Growth/differentiation factor 8 (Mstn), Mus musculus [O08689]

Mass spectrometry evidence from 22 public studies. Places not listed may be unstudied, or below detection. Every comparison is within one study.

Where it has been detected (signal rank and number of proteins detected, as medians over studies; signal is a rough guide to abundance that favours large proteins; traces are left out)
• blood myeloid cells  rank 1000 of 6000 (1 study)
• amniotic fluid  rank 320 of 530 (1 study)
• blood serum  rank 470 of 950 (2 studies)
• blood plasma  rank 480 of 900 (8 studies, middle half 410 to 500)
• gastrocnemius muscle  rank 1500 of 4700 (2 studies, 720 to 2200)
• quadriceps muscle  rank 1600 of 4700 (2 studies, 1200 to 1900)
• rectus femoris muscle  rank 1600 of 2700 (1 study)
• skeletal muscle  rank 2600 of 4200 (6 studies, 1800 to 3700)

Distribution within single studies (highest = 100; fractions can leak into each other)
• skeletal muscle 100

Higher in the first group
• proximal tubule megalin deletion vs Cre-negative control, before cardiac arrest and CPR — 24 h urine collections from adult LRP2(fl/fl);apoE-Cre mice — 15x (n=2)

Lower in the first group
• day 17 vs day 15 — amniotic fluid of mouse fetuses — 4.2x (n=3)
• day 17 vs day 11 — amniotic fluid of mouse fetuses — 3.1x (n=3)
• Stab2 knockout vs wild type — blood plasma of mice — 1.5x (n=5)
• 5 days after Trypanosoma brucei brucei infection vs before infection, in haptoglobin-knockout mice — blood plasma of haptoglobin-knockout mice — 2x (n=4)
• 12 days after Trypanosoma brucei brucei infection vs before infection, in control Black mice — blood plasma of C57BL/6 (Black) mice — 3.6x (n=3)
• 12 days after Trypanosoma brucei brucei infection vs before infection, in haptoglobin-knockout mice — blood plasma of haptoglobin-knockout mice — 4.6x (n=3)
• muscle-specific Taz knockout vs wild type, both on high-fat control diet — gastrocnemius muscle of adult male mice — 1.8x (n=5)
• muscle-specific Taz knockout vs wild type, both on high-fat diet with fish oil — gastrocnemius muscle of adult male mice — 1.5x (n=4)